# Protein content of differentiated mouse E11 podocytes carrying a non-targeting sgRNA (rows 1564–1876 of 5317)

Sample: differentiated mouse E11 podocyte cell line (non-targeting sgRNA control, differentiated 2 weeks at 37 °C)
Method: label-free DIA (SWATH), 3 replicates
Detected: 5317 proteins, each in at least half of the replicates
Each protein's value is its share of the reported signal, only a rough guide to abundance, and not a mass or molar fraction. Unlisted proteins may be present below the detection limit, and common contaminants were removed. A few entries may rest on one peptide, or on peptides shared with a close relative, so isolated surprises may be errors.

1564. Xpo5: 75 ppm
1565. Cemip: 75 ppm
1566. Pepd: 75 ppm
1567. Rbpms: 75 ppm
1568. Pkn2: 75 ppm
1569. Bpnt2: 75 ppm
1570. Copz1: 75 ppm
1571. Gcdh: 75 ppm
1572. Aif1l: 75 ppm
1573. Ctsl: 75 ppm
1574. F3: 74 ppm
1575. Cyfip2/Cyfip1: 74 ppm
1576. Stk3: 74 ppm
1577. Ndufs8: 74 ppm
1578. Ahcyl2/Ahcyl1: 74 ppm
1579. Dtymk: 74 ppm
1580. Hmgb3: 74 ppm
1581. Copg1: 74 ppm
1582. Srrm1: 74 ppm
1583. Eef1e1: 74 ppm
1584. Smad2/Smad3: 74 ppm
1585. Sar1b: 74 ppm
1586. Epb41l2: 74 ppm
1587. U2surp: 74 ppm
1588. Tmem123: 74 ppm
1589. Eny2: 74 ppm
1590. Sdhd: 74 ppm
1591. Atxn10: 74 ppm
1592. Creld2: 74 ppm
1593. Pon2: 74 ppm
1594. Gclc: 74 ppm
1595. Tmem109: 74 ppm
1596. Pdlim1: 73 ppm
1597. Smarcc2: 73 ppm
1598. Cherp: 73 ppm
1599. Nhp2: 73 ppm
1600. Smchd1: 73 ppm
1601. Pls3: 73 ppm
1602. Lgals3: 73 ppm
1603. Ccn1: 73 ppm
1604. Lama5: 72 ppm
1605. Idi1: 72 ppm
1606. Dpm1: 72 ppm
1607. G6pdx: 72 ppm
1608. Cpt2: 72 ppm
1609. Man2b2: 72 ppm
1610. Naga: 72 ppm
1611. Samd9l: 72 ppm
1612. Ehd2: 72 ppm
1613. Snx9: 72 ppm
1614. Epb41/Epb41l3/Epb41l1: 72 ppm
1615. Tnc: 72 ppm
1616. Anxa11: 72 ppm
1617. Map3k20: 72 ppm
1618. Stoml2: 72 ppm
1619. Npm3: 72 ppm
1620. Supt16h: 72 ppm
1621. Degs1: 72 ppm
1622. Thop1: 71 ppm
1623. Itpa: 71 ppm
1624. Pygb: 71 ppm
1625. Edf1: 71 ppm
1626. Nup155: 71 ppm
1627. Cyfip1: 71 ppm
1628. Neu1: 71 ppm
1629. Itm2b: 71 ppm
1630. Luc7l: 71 ppm
1631. Stag2/Stag1: 71 ppm
1632. Reep5: 71 ppm
1633. Arhgef2: 71 ppm
1634. Pip4k2c: 71 ppm
1635. Memo1: 71 ppm
1636. Acsl4: 71 ppm
1637. Inmt: 70 ppm
1638. Tmlhe: 70 ppm
1639. Lmf2: 70 ppm
1640. Tcof1: 70 ppm
1641. Rwdd1: 70 ppm
1642. Pdcl3: 70 ppm
1643. Emc6: 70 ppm
1644. Sh3bp4: 70 ppm
1645. Apool: 70 ppm
1646. Srsf4: 70 ppm
1647. Hdac2: 70 ppm
1648. Poldip2: 70 ppm
1649. Impa1: 70 ppm
1650. Ap1s1: 70 ppm
1651. Syngr2: 70 ppm
1652. Srp9: 70 ppm
1653. Wdr43: 70 ppm
1654. Prrc2c: 69 ppm
1655. Ghitm: 69 ppm
1656. Nup107: 69 ppm
1657. Ndufb2: 69 ppm
1658. Mat2b: 69 ppm
1659. Lsm6: 69 ppm
1660. Bri3bp: 69 ppm
1661. Nmt1: 69 ppm
1662. Tmtc3: 69 ppm
1663. Rragc: 69 ppm
1664. Cops8: 69 ppm
1665. Ppt2: 69 ppm
1666. Ap3d1: 69 ppm
1667. Me2: 69 ppm
1668. Chpt1: 69 ppm
1669. Slc25a20: 68 ppm
1670. Nucb2: 68 ppm
1671. Rab34: 68 ppm
1672. Ndufa2: 68 ppm
1673. Atp6v0a2/Atp6v0a1: 68 ppm
1674. Klhl22: 68 ppm
1675. Trmt112: 68 ppm
1676. Tm9sf2: 68 ppm
1677. Dhfr: 68 ppm
1678. Prpf40a: 68 ppm
1679. P4ha2: 68 ppm
1680. Prpf3: 68 ppm
1681. Cmc2: 68 ppm
1682. Cnpy3: 68 ppm
1683. Ndufb9: 68 ppm
1684. Blmh: 68 ppm
1685. Chordc1: 68 ppm
1686. B2m: 68 ppm
1687. Casp6: 68 ppm
1688. Qdpr: 68 ppm
1689. Kctd12: 67 ppm
1690. Agpat3: 67 ppm
1691. Romo1: 67 ppm
1692. Hnrnpul1: 67 ppm
1693. Get4: 67 ppm
1694. H2bc21: 67 ppm
1695. Acacb: 67 ppm
1696. Nans: 67 ppm
1697. Xpnpep1: 67 ppm
1698. Atp6v1f: 67 ppm
1699. Eif1a: 67 ppm
1700. Farsa: 67 ppm
1701. Sec13: 67 ppm
1702. Plp2: 67 ppm
1703. Mrpl45: 67 ppm
1704. Cstf2: 67 ppm
1705. Ppp3ca: 66 ppm
1706. Pdia5: 66 ppm
1707. Glrx5: 66 ppm
1708. Luc7l2: 66 ppm
1709. Prkar2a: 66 ppm
1710. Igf2r: 66 ppm
1711. Agk: 66 ppm
1712. Acaca: 66 ppm
1713. Tram1: 66 ppm
1714. Celf2: 66 ppm
1715. Alpl: 66 ppm
1716. Mrpl38: 66 ppm
1717. Emc2: 66 ppm
1718. Ifitm3: 66 ppm
1719. Cisd2: 66 ppm
1720. Dynlt1: 66 ppm
1721. Cpne1: 66 ppm
1722. Acat2: 66 ppm
1723. Aldh1a2: 66 ppm
1724. Mrps22: 66 ppm
1725. Snrpc: 66 ppm
1726. Pnn: 66 ppm
1727. Poglut1: 65 ppm
1728. Cul4b: 65 ppm
1729. Erbin: 65 ppm
1730. Cul5: 65 ppm
1731. Rcc1: 65 ppm
1732. Phldb1: 65 ppm
1733. Ptpa: 65 ppm
1734. Smc3: 65 ppm
1735. Dut: 65 ppm
1736. Camk2d: 65 ppm
1737. Stub1: 65 ppm
1738. Psmg1: 65 ppm
1739. Mtx1: 65 ppm
1740. Tmbim6: 65 ppm
1741. Serpine1: 65 ppm
1742. Mix23: 65 ppm
1743. Galc: 64 ppm
1744. Edc4: 64 ppm
1745. Wbp11: 64 ppm
1746. Pgm1: 64 ppm
1747. Rab9a: 64 ppm
1748. Yap1: 64 ppm
1749. Dnmt1: 64 ppm
1750. Lipa: 64 ppm
1751. Stt3b: 64 ppm
1752. Spr: 64 ppm
1753. Sdf2l1: 64 ppm
1754. Rprd1b: 64 ppm
1755. Dlg1: 64 ppm
1756. Tmem106b: 64 ppm
1757. Mtnd1: 64 ppm
1758. Ddt: 64 ppm
1759. Wls: 63 ppm
1760. Cav2: 63 ppm
1761. Timm44: 63 ppm
1762. Acsl6: 63 ppm
1763. Thoc1: 63 ppm
1764. Faf1: 63 ppm
1765. Tnks1bp1: 63 ppm
1766. Plpp1: 63 ppm
1767. Ptgfrn: 63 ppm
1768. Chtop: 63 ppm
1769. Fermt2: 63 ppm
1770. Pea15: 63 ppm
1771. Mrpl46: 63 ppm
1772. Ablim1: 63 ppm
1773. Igf2bp2/Igf2bp3: 63 ppm
1774. Rsl1d1: 63 ppm
1775. Dync1i2: 63 ppm
1776. Hspa13: 62 ppm
1777. Hck: 62 ppm
1778. Polr2e: 62 ppm
1779. Pbxip1: 62 ppm
1780. Scarb1: 62 ppm
1781. Mrps28: 62 ppm
1782. Itpr3: 62 ppm
1783. Slc30a7: 62 ppm
1784. Tns1: 62 ppm
1785. Cdk2: 62 ppm
1786. Mdc1: 62 ppm
1787. Parp1: 62 ppm
1788. Crk: 62 ppm
1789. Asb6: 62 ppm
1790. Arhgef17: 62 ppm
1791. Rad21: 62 ppm
1792. Dhrs4: 62 ppm
1793. Cd99: 61 ppm
1794. Pdxdc1: 61 ppm
1795. Nln: 61 ppm
1796. Lyrm4: 61 ppm
1797. Mad2l1: 61 ppm
1798. Akr1b8: 61 ppm
1799. Pbdc1: 61 ppm
1800. Adnp: 61 ppm
1801. Plaa: 61 ppm
1802. Ero1a: 61 ppm
1803. Msmo1: 61 ppm
1804. Pdcd10: 61 ppm
1805. Hnrnph2: 61 ppm
1806. Chmp2a: 61 ppm
1807. Map1s: 61 ppm
1808. Atl2/Atl3: 61 ppm
1809. Ttll12: 61 ppm
1810. Dab2: 61 ppm
1811. Agps: 61 ppm
1812. Znrd2: 61 ppm
1813. Adgrg6: 61 ppm
1814. Xpc: 60 ppm
1815. Slc44a2: 60 ppm
1816. Cd47: 60 ppm
1817. Ubxn1: 60 ppm
1818. Sqstm1: 60 ppm
1819. Uba3: 60 ppm
1820. Gfap/Krt85: 60 ppm
1821. Epha2: 60 ppm
1822. Drg2: 60 ppm
1823. Adpgk: 60 ppm
1824. Pitpnb: 60 ppm
1825. Mta1/Mta3/Mta2: 60 ppm
1826. Tubb3: 60 ppm
1827. Cpne3: 60 ppm
1828. Col8a1: 60 ppm
1829. Msrb3: 60 ppm
1830. Casp3: 60 ppm
1831. Fxr2: 60 ppm
1832. Pccb: 60 ppm
1833. Serpinb9: 60 ppm
1834. Slc2a1: 60 ppm
1835. Smarca4/Smarca2: 60 ppm
1836. Basp1: 60 ppm
1837. Dbt: 60 ppm
1838. Ndufa12: 59 ppm
1839. Polr2l: 59 ppm
1840. Dhrs7b: 59 ppm
1841. Utp11: 59 ppm
1842. Pawr: 59 ppm
1843. Nup50: 59 ppm
1844. Pdcd6: 59 ppm
1845. Shroom2/Shroom4/Shroom3: 59 ppm
1846. Atad3a: 59 ppm
1847. Pakap: 59 ppm
1848. Lrp6/Lrp1: 59 ppm
1849. Cab39: 59 ppm
1850. Prpsap2/Prpsap1: 59 ppm
1851. Cyp1b1: 59 ppm
1852. Fip1l1: 58 ppm
1853. Mospd2: 58 ppm
1854. Ubl7: 58 ppm
1855. Ndufb7: 58 ppm
1856. Sec23b: 58 ppm
1857. Pspc1: 58 ppm
1858. Sf3b6: 58 ppm
1859. Pgpep1: 58 ppm
1860. Eif3j1/Eif3j2: 58 ppm
1861. Kpna3: 58 ppm
1862. Nrm: 58 ppm
1863. Alg5: 58 ppm
1864. Psen1/Psen2: 58 ppm
1865. Rnf13: 58 ppm
1866. Enpp4: 58 ppm
1867. Rap2c: 58 ppm
1868. Cpsf3: 58 ppm
1869. Eci2: 58 ppm
1870. Rfc2: 58 ppm
1871. Cd151: 58 ppm
1872. Lrrc47: 58 ppm
1873. Tnpo2: 58 ppm
1874. Mtnd5: 58 ppm
1875. Rrm1: 58 ppm
1876. Tjp1: 57 ppm